Title: Sorting nexin (SNX9) in Bos taurus

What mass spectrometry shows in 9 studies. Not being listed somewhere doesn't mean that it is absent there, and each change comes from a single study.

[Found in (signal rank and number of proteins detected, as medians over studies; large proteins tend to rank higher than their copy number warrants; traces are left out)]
  embryo — rank 820 of 1700 (1 study)
  submandibular gland — rank 1100 of 3100 (1 study)
  testis — rank 1500 of 4400 (1 study)
  kidney — rank 1900 of 5200 (1 study)
  4-6 cell embryo — rank 1100 of 1600 (1 study)
  arcuate nucleus — rank 1800 of 4300 (1 study)
  anterior pituitary — rank 2000 of 3800 (1 study)
  myoblasts — rank 2400 of 4800 (1 study)

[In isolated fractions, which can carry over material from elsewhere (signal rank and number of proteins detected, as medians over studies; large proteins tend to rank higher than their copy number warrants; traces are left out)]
  oviduct, decellularized extracellular matrix — rank 630 of 2500 (1 study)

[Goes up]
  primary bovine myoblast lines derived from skeletal muscle and expanded in culture; conventional differentiation medium vs undifferentiated myoblasts in myoblast medium: 3.2-fold (n=2)